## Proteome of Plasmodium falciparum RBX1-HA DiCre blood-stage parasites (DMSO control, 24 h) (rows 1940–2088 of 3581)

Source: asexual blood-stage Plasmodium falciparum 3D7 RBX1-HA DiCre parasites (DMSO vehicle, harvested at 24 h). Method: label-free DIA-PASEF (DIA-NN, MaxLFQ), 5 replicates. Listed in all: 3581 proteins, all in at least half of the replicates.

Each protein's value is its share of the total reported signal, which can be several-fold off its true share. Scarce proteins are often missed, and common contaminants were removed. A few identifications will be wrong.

Vacuolar protein sorting-associated protein 16, putative (PF3D7_1239900): 43 ppm; Uncharacterized protein (PF3D7_0301600): 43 ppm; SAC3 domain-containing protein, putative (PF3D7_0602600): 43 ppm; Patatin-like phospholipase, putative (PF3D7_0218600): 43 ppm; E3 SUMO-protein ligase PIAS, putative (PF3D7_1360700): 43 ppm; ATP synthase-associated protein, putative (PF3D7_1142800): 43 ppm; Serine/threonine-protein kinase RIO2 (PF3D7_0420100): 43 ppm; Uncharacterized protein (PF3D7_0506000): 43 ppm; Uncharacterized protein (PF3D7_1314000): 43 ppm; D-aminoacyl-tRNA deacylase (DTD): 43 ppm; Citrate/oxoglutarate carrier protein, putative (PF3D7_1223800): 43 ppm; NADH:ubiquinone reductase (non-electrogenic) (PF3D7_0915000): 43 ppm; Esterase, putative (PF3D7_1038900): 43 ppm; Ubiquitin fusion degradation protein 1, putative (PF3D7_0524800): 43 ppm; Transmembrane protein (PF3D7_1209700): 43 ppm; PQ-loop repeat-containing protein (PF3D7_1135000.1): 43 ppm; Mediator of RNA polymerase II transcription subunit 21, putative (PF3D7_1126400): 43 ppm.
BEACH domain-containing protein, putative (PF3D7_1124100): 43 ppm; AP2/ERF domain-containing protein PFD0985w (PFD0985w): 43 ppm; ATP-dependent Clp protease proteolytic subunit (PF3D7_1436800): 43 ppm; CCR4 domain-containing protein 4, putative (PF3D7_0319200): 43 ppm; Cytochrome c oxidase subunit ApiCOX25, putative (PF3D7_1465000): 43 ppm; Thioredoxin-like protein (PF3D7_0905000): 42 ppm; DUF1764 domain-containing protein (PF3D7_1119200): 42 ppm; Uncharacterized protein (PF3D7_0214800): 42 ppm; Cullin-1, putative (PF3D7_0811000): 42 ppm; Uncharacterized protein (PF3D7_0609700): 42 ppm; Elongation factor Tu, putative (PF3D7_0931000): 42 ppm; Uncharacterized protein (PF3D7_1003100): 42 ppm; Uncharacterized protein (PF3D7_0519900): 42 ppm; Calcineurin subunit B (PF3D7_1451700): 42 ppm; non-specific serine/threonine protein kinase (PF3D7_0805700): 42 ppm; PUB domain-containing protein, putative (PF3D7_1328900): 42 ppm; PUB domain-containing protein, putative (PF3D7_1304400): 42 ppm.
Protein phosphatase PPM8, putative (PF3D7_1135100): 42 ppm; Inner membrane complex protein (PF3D7_1345600): 42 ppm; Chloroquine resistance marker protein (PF3D7_1470800): 42 ppm; CDGSH iron-sulfur domain-containing protein, putative (PF3D7_0416700): 42 ppm; Uncharacterized protein (PF3D7_1453000): 42 ppm; CCAAT-box DNA binding protein subunit B (PF3D7_0829000): 42 ppm; Protein serine/threonine kinase-1 (PF3D7_1445400): 42 ppm; Condensin complex subunit 2 (PF3D7_1304000): 42 ppm; Uncharacterized protein (PF3D7_1369400): 42 ppm; histidinol-phosphate transaminase (PF3D7_0405700): 42 ppm; Uncharacterized protein (PF3D7_0906200): 42 ppm; Mediator of RNA polymerase II transcription subunit 20, putative (PF3D7_1463000): 42 ppm; Zinc finger protein, putative (PF3D7_0912100): 42 ppm; RING-type E3 ubiquitin transferase (PF3D7_1422500): 42 ppm; Gamma-tubulin complex component, putative (PF3D7_0933500): 42 ppm; Uncharacterized protein (PF3D7_1310400): 42 ppm; Oxidation resistance protein 1 (PF3D7_1344100): 41 ppm.
RNA methyltransferase, putative (PF3D7_1432500): 41 ppm; Heat shock protein 86 family protein (PF3D7_0708500): 41 ppm; General stress protein FMN-binding split barrel domain-containing protein (PF3D7_1246700): 41 ppm; Triose or hexose phosphate/phosphate translocator, putative (PF3D7_1218400): 41 ppm; Elongation factor Tu, apicoplast (tufA): 41 ppm; WD repeat-containing protein, putative (PF3D7_1326100): 41 ppm; Oocyst capsule protein (PF3D7_0419400): 41 ppm; Zinc finger protein, putative (PF3D7_1458600): 41 ppm; Mitochondrial intermediate peptidase, putative (PF3D7_1337000): 41 ppm; Serine repeat antigen 7 (PF3D7_0207400): 41 ppm; YEATS domain-containing protein, putative (PF3D7_0807000): 41 ppm; Exosome complex component MTR3, putative (PF3D7_0209200): 41 ppm; tRNA pseudouridine synthase, putative (PF3D7_0804600): 41 ppm; Uncharacterized protein (PF3D7_0812000): 41 ppm; Coatomer subunit zeta (PF3D7_0415400): 41 ppm; Uncharacterized protein (PF3D7_1013200): 41 ppm; Uncharacterized protein (PF3D7_0912000): 41 ppm.
AP complex subunit sigma (PF3D7_0423100): 41 ppm; DNA repair protein rhp16, putative (PF3D7_1250800): 41 ppm; Lysine-specific histone demethylase 1, putative (PF3D7_1211600): 41 ppm; Uncharacterized protein (PF3D7_0514200): 41 ppm; Uncharacterized protein (PF3D7_1418200): 41 ppm; Tetratricopeptide repeat protein, putative (PF3D7_1310800): 41 ppm; Chaperone, putative (PF3D7_0920100): 41 ppm; RNA-binding protein, putative (PF3D7_0319500): 40 ppm; Poly(A) polymerase (PF3D7_0625600): 40 ppm; Uncharacterized protein (PF3D7_0704000): 40 ppm; U3 small nucleolar RNA-associated protein 25, putative (PF3D7_1005100): 40 ppm; Trafficking protein particle complex subunit (PF3D7_1405200): 40 ppm; CPSF (Cleavage and polyadenylation specific factor), subunit A, putative (PF3D7_0317700): 40 ppm; Plasmodium RESA N-terminal domain-containing protein (PF3D7_1252700): 40 ppm; Merozoite surface protein 2 (MSP2): 40 ppm, detected in 3 of 5; Pseudouridylate synthase, putative (PF3D7_0914000): 40 ppm; mRNA (guanine-N(7))-methyltransferase (PF3D7_0705000): 40 ppm.
ATP synthase-associated protein, putative (PF3D7_1024300): 40 ppm; DnaJ protein, putative (PF3D7_1422300): 40 ppm; Tetratricopeptide repeat protein, putative (PF3D7_0921600): 40 ppm; Uncharacterized protein (PF3D7_1139800): 40 ppm; FHA domain-containing protein, putative (PF3D7_1307800): 40 ppm; Uncharacterized protein (PF3D7_1349500): 40 ppm; peptidylprolyl isomerase (PF3D7_0510200): 40 ppm; Chromo domain-containing protein (PF3D7_1140700): 39 ppm; Uncharacterized protein (PF3D7_1354900): 39 ppm; Glutamate dehydrogenase (PF3D7_1430700): 39 ppm; Uncharacterized protein (PF3D7_0722700): 39 ppm; Uncharacterized protein (PF3D7_0509300): 39 ppm; Ring-exported protein 3 (PF3D7_0936300): 39 ppm; Ribosomal protein L12, mitochondrial, putative (PF3D7_0212200): 39 ppm, detected in 4 of 5; DUF4211 domain-containing protein (PF3D7_1357400): 39 ppm; RNA-binding protein, putative (PF3D7_0629600): 39 ppm; Fam-a protein (PF3D7_1463500): 39 ppm.
Zinc finger protein, putative (PF3D7_0930400.2): 39 ppm; ATP synthase subunit O, mitochondrial, putative (PF3D7_1310000): 39 ppm; Sad1/UNC domain-containing protein, putative (PF3D7_1439300): 39 ppm; Uncharacterized protein (PF3D7_1129800): 39 ppm; RTR1 domain-containing protein, putative (PF3D7_0213900): 39 ppm; Exonuclease V, mitochondrial, putative (PF3D7_1458700): 39 ppm; Steroid dehydrogenase, putative (PF3D7_0422000): 39 ppm; Uncharacterized protein (PF3D7_1032700): 39 ppm; BAP29/BAP31 transmembrane domain-containing protein (PF3D7_1248300): 39 ppm; Protein kinase, putative (PF3D7_0321400): 39 ppm; GPN-loop GTPase 3 (PF3D7_1349800): 38 ppm; Uncharacterized protein (PF3D7_1363600): 38 ppm; AAR2 protein, putative (PF3D7_1305400): 38 ppm; NAD(+) kinase (PF3D7_0913300): 38 ppm; Zinc finger protein, putative (PF3D7_1464200): 38 ppm; SANT domain-containing protein (PF3D7_1123000): 38 ppm; Thioredoxin 3 (TRX3): 38 ppm.
Uncharacterized protein (PF3D7_0926200): 38 ppm; ADP-ribosylation factor GTPase-activating protein, putative (PF3D7_0526200.2): 38 ppm; 4-diphosphocytidyl-2-C-methyl-D-erythritol kinase, putative (PF3D7_0503100): 38 ppm; Rho GTPase-activating protein, putative (PF3D7_1007200): 38 ppm; Golgi re-assembly stacking protein 1 (PF3D7_1017300.1): 38 ppm; Uncharacterized protein (PF3D7_1326000): 38 ppm; Chorismate synthase (CS): 38 ppm; non-specific serine/threonine protein kinase (PF3D7_1121900): 38 ppm; Calcium-dependent protein kinase 2 (CDPK2): 38 ppm; Uncharacterized protein (PF3D7_0524500): 38 ppm; Uncharacterized protein (PF3D7_0606000): 38 ppm; Condensin complex subunit 1, putative (PF3D7_1403100): 38 ppm; Syntaxin, Qa-SNARE family (PF3D7_1326800): 38 ppm; ABC transporter B family member 7, putative (PF3D7_1209900): 38 ppm; Protein phosphatase (PF3D7_1009600): 38 ppm; Ran-binding protein, putative (PF3D7_1353400): 38 ppm; Protein transport protein Sec24B, putative (PF3D7_0405100): 38 ppm.
GYF domain-containing protein (PF3D7_1031600): 38 ppm; Uncharacterized protein (MAL7P1.13): 38 ppm; C2 domain-containing protein (PF3D7_1110100): 38 ppm; SUMO-conjugating enzyme UBC9 (PF3D7_0915100): 37 ppm; Metacaspase-2 (MCA2): 37 ppm; Splicing factor 3B subunit 4, putative (PF3D7_1420000): 37 ppm; General transcription factor IIH subunit 4 (PF3D7_1244200): 37 ppm; Uncharacterized protein (PF3D7_0924100): 37 ppm; A0A143ZXM2: 37 ppm; SPRY domain-containing protein, putative (PF3D7_1014300): 37 ppm; O-acyltransferase (PF3D7_0322300): 37 ppm; CRAL/TRIO domain-containing protein, putative (PF3D7_0626400): 37 ppm; Uncharacterized protein (PF3D7_1132400): 37 ppm.